== Cbr3, Carbonyl reductase [NADPH] 3 in Mus musculus [Q8K354] (entries 1 to 170 of 340) ==

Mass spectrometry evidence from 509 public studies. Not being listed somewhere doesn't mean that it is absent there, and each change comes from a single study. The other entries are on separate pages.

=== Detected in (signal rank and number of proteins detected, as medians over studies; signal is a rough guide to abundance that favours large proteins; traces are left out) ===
- primary neurons | #67 of 9200 (1 study)
- stomach | #430 of 7700 (3 studies, 340 to 640)
- intestinal crypts | #360 of 4100 (1 study)
- intestinal epithelial cells | #500 of 7300 (1 study)
- sublingual gland | #460 of 3900 (1 study)
- pancreatic cancer organoids | #540 of 5100 (1 study)
- cecum | #530 of 4200 (1 study)
- saliva | #440 of 2700 (1 study)
- paw skin | #720 of 6900 (2 studies, 680 to 760)
- glomerulus | #680 of 6200 (4 studies, 420 to 3000)
- gonadal adipose tissue | #720 of 6400 (1 study)
- hippocampal graft (Homo sapiens with Mus musculus) | #800 of 7600 (1 study)
- colon absorptive progenitor cells | #370 of 1600 (1 study)
- gastric epithelial cells | #630 of 4400 (1 study)
- caudate putamen | #380 of 1500 (1 study)
- striatum | #680 of 4700 (9 studies, middle half 420 to 760)
- somatosensory cortex | #160 of 250 (1 study)
- colonic mucus | #400 of 1500 (1 study)
- brain interstitial fluid | #240 of 510 (1 study)
- distal colon | #810 of 6000 (1 study)
- colon crypt stem cells | #420 of 1600 (1 study)
- cortical thymic epithelial cells | #600 of 2900 (1 study)
- alveolar type 2 cells | #680 of 3700 (1 study)
- bone marrow-derived macrophages (Mus musculus with Mycobacterium avium) | #520 of 2100 (1 study)
- quadriceps muscle | #790 of 4700 (2 studies, 560 to 1000)
- cultured microglia | #980 of 7000 (1 study)
- lens fiber cells | #560 of 2300 (1 study)
- colon enterocytes | #460 of 1500 (1 study)
- colon tuft cells | #340 of 830 (1 study)
- cortical cultures | #780 of 4200 (1 study)
- subcutaneous white adipose tissue | #960 of 6100 (3 studies, 760 to 1800)
- ventral mesencephalon | #470 of 1500 (1 study)
- C2C12 cells | #1000 of 6100 (2 studies, 850 to 1200)
- cancer-associated fibroblasts | #960 of 5500 (1 study)
- colon | #750 of 3300 (12 studies, middle half 480 to 1000)
- medial forebrain bundle | #500 of 1500 (1 study)
- 3T3-L1 adipocytes | #720 of 3000 (1 study)
- pericytes | #940 of 5000 (1 study)
- spinal cord neural stem cells | #980 of 5400 (1 study)
- visceral adipose tissue | #1100 of 6300 (2 studies, 460 to 1700)
- cortical cultures (Mus musculus with Human alphaherpesvirus 1) | #880 of 4100 (1 study)
- neural stem cells | #790 of 3100 (3 studies, 540 to 1300)
- nucleus accumbens | #590 of 1700 (4 studies, 450 to 750)
- proximal colon | #1100 of 5900 (1 study)
- microglia | #1100 of 6000 (9 studies, middle half 1000 to 1500)
- ear dermis | #660 of 2000 (1 study)
- back skin dermis | #660 of 1900 (1 study)
- thoracic aorta | #1400 of 7900 (1 study)
- glomeruli | #1500 of 9700 (1 study)
- trachea | #550 of 1300 (1 study)
- mesangial cells | #900 of 3500 (1 study)
- lung | #1100 of 5000 (21 studies, middle half 810 to 1500)
- reprogrammed hepatocytes | #970 of 3800 (1 study)
- subcutaneous adipose tissue | #1200 of 6200 (2 studies, 500 to 2000)
- spleen | #1400 of 7500 (9 studies, middle half 1100 to 1900)
- splenic red pulp macrophages | #1300 of 6400 (1 study)
- lung fibroblasts | #1300 of 7100 (1 study)
- RAW264.7 cells (Mus musculus with Streptococcus suis) | #850 of 2800 (1 study)
- podocytes | #1400 of 7400 (1 study)
- back skin | #970 of 3600 (1 study)
- thymus | #1400 of 7900 (2 studies, 1000 to 1800)
- midbrain | #1200 of 5100 (1 study)
- cochlea | #590 of 1300 (1 study)
- kidney tubules | #1300 of 6600 (1 study)
- cortical astrocytes | #1300 of 6500 (1 study)
- peripheral nerve | #900 of 2900 (1 study)
- colon epithelial cells | #1300 of 5800 (4 studies, 1200 to 2300)
- kidney glomerulus | #1600 of 8800 (1 study)
- mast cells | #1400 of 6600 (1 study)
- mIMCD3 cells | #1300 of 5400 (1 study)
- intestinal organoids | #1300 of 5300 (2 studies, 1100 to 1400)
- TtT/GF cells | #780 of 2000 (1 study)
- kidney (Mus musculus with Mouse kidney parvovirus) | #800 of 2100 (1 study)
- NIH-3T3 cells | #1100 of 4300 (9 studies, middle half 780 to 1400)
- cerebrospinal fluid | #930 of 2800 (1 study)
- colon secretory progenitor cells | #590 of 1100 (1 study)
- forebrain | #1200 of 4700 (2 studies, 1100 to 1400)
- aorta | #1100 of 3600 (5 studies, 600 to 1500)
- cardiac endothelial cells | #820 of 2100 (1 study)
- pluripotent stem cells | #1500 of 7000 (1 study)
- spinal cord stem cell cultures | #1300 of 4900 (1 study)
- frontal cortex | #1200 of 4200 (1 study)
- gastruloids | #1300 of 5000 (1 study)
- cortex | #1100 of 3400 (4 studies, 770 to 1700)
- gonadal white adipocytes | #1600 of 7600 (1 study)
- preosteoclasts | #1400 of 5600 (1 study)
- hippocampus | #1200 of 4300 (39 studies, middle half 1100 to 1700)
- bone marrow-derived macrophages | #1300 of 4300 (12 studies, middle half 940 to 1800)
- alveolar macrophages | #1200 of 4000 (1 study)
- bone marrow | #1700 of 7600 (2 studies, 1600 to 1900)
- Renca cells | #600 of 920 (1 study)
- tenocytes | #1600 of 6200 (1 study)
- skin fibroblasts | #1500 of 5400 (1 study)
- forepaw | #1200 of 3500 (1 study)
- adipose tissue | #1600 of 6500 (1 study)
- submandibular gland | #1300 of 3900 (1 study)
- calvarial osteoblasts | #1400 of 4800 (1 study)
- bEnd.3 cells | #1500 of 5300 (2 studies, 1300 to 1700)
- prefrontal cortex | #1600 of 5600 (4 studies, 1100 to 2200)
- T cells | #1800 of 7400 (1 study)
- corpus callosum | #1500 of 5100 (2 studies, 550 to 2500)
- ovary | #1800 of 6900 (2 studies, 1100 to 2500)
- tear fluid | #780 of 1300 (2 studies, 690 to 870)
- pulmonary artery smooth muscle cells | #1000 of 2200 (1 study)
- large intestine | #1800 of 7300 (1 study)
- KPK cells | #1300 of 3700 (1 study)
- astrocytes | #1800 of 6800 (2 studies, 660 to 3000)
- sciatic nerve | #1800 of 6400 (5 studies, 830 to 2100)
- bone marrow-derived dendritic cells (Mus musculus with Murine coronavirus) | #1200 of 2600 (1 study)
- brain | #1600 of 5000 (40 studies, middle half 1200 to 2000)
- thalamus | #1700 of 5200 (2 studies, 500 to 2800)
- cerebral cortex | #1600 of 5000 (13 studies, middle half 1200 to 1900)
- MIN6 cells | #1800 of 5600 (2 studies, 1000 to 2500)
- jejunum | #1800 of 5400 (3 studies, 1100 to 4800)
- embryonic stem cells | #1700 of 5000 (23 studies, middle half 1100 to 1900)
- neural retina | #1900 of 6200 (2 studies, 1800 to 1900)
- glomerular endothelial cells | #1500 of 4000 (1 study)
- muscle | #1400 of 3500 (1 study)
- MH22a cells | #1900 of 6300 (1 study)
- skin | #1200 of 2600 (4 studies, 560 to 1800)
- C2C12 myotubes | #1500 of 3700 (4 studies, 860 to 4100)
- dentate gyrus | #1500 of 3800 (2 studies, 1400 to 1600)
- sperm | #1700 of 4600 (2 studies, 1200 to 2100)
- cortico-hippocampal neurons | #1500 of 3800 (1 study)
- lacrimal gland | #960 of 1500 (1 study)
- olfactory bulb | #1400 of 3200 (2 studies, 1300 to 1500)
- brown adipose tissue | #1700 of 4600 (9 studies, middle half 1400 to 2000)
- tendon | #1400 of 3000 (2 studies, 1300 to 1500)
- dentate gyrus granule cell layer | #1600 of 3700 (1 study)
- kidney | #2000 of 6300 (14 studies, middle half 1500 to 2700)
- fibroblasts | #2100 of 6400 (2 studies, 2000 to 2100)
- colon epithelium (Mus musculus with Citrobacter rodentium) | #2000 of 6300 (1 study)
- macrophages | #1900 of 5500 (2 studies, 1600 to 2300)
- type II pneumocytes | #1100 of 1600 (1 study)
- prostate | #1500 of 3100 (2 studies)
- aortic arch | #1200 of 1900 (2 studies, 980 to 1400)
- soleus muscle | #1900 of 4900 (4 studies, 1100 to 3000)
- dorsal root ganglion | #2400 of 7900 (3 studies, 1500 to 2500)
- hepatocytes | #2300 of 7100 (2 studies, 1500 to 3000)
- peritoneal macrophages | #2200 of 6800 (1 study)
- epididymal white adipose tissue | #1900 of 4800 (5 studies, 1100 to 2100)
- B16-F10 cells | #2400 of 7400 (1 study)
- LLC cells | #2000 of 5500 (1 study)
- pancreatic islets | #2400 of 7200 (4 studies, 1500 to 2900)
- spermatogonia | #2100 of 5900 (2 studies, 1600 to 2700)
- embryonic fibroblasts | #2200 of 6400 (18 studies, middle half 1700 to 3000)
- medial prefrontal cortex | #1400 of 2400 (1 study)
- skeletal muscle | #2100 of 5100 (4 studies, 1700 to 2700)
- hippocampal CA pyramidal cell layer | #1800 of 3800 (1 study)
- brain endothelial cells | #2100 of 4900 (4 studies, 1800 to 2200)
- liver sinusoidal endothelial cells | #2400 of 6500 (1 study)
- CGR8 cells | #2300 of 6000 (1 study)
- intestine | #2600 of 7600 (3 studies, 1600 to 2700)
- hypothalamus | #2400 of 6000 (7 studies, 140 to 3600)
- right atrium | #2300 of 5500 (2 studies, 1700 to 2800)
- renal proximal tubule cells | #1400 of 2000 (1 study)
- lymph node fibroblastic reticular cells | #1600 of 2800 (1 study)
- hippocampal neurons | #2700 of 7300 (2 studies, 2200 to 3100)
- cerebellum | #2300 of 5500 (7 studies, 1300 to 2800)
- GT1-7 cells | #2000 of 4200 (1 study)
- primary myoblasts | #2400 of 6000 (1 study)
- NSC-34 cells | #2500 of 6300 (1 study)
- ventral tegmental area | #1800 of 3200 (1 study)
- left atrium | #2300 of 5300 (2 studies, 1800 to 2800)
- RAW264.7 cells | #2500 of 5700 (2 studies, 1800 to 3200)
- bone marrow-derived dendritic cells | #1800 of 2900 (2 studies, 1300 to 2200)
- Neuro-2a cells | #2700 of 6900 (3 studies, 2000 to 3100)
- muscle stem cells | #2500 of 5900 (2 studies, 620 to 4400)
- testis | #2800 of 7200 (5 studies, 2100 to 6400)
- liver | #2500 of 5700 (40 studies, middle half 1000 to 3500)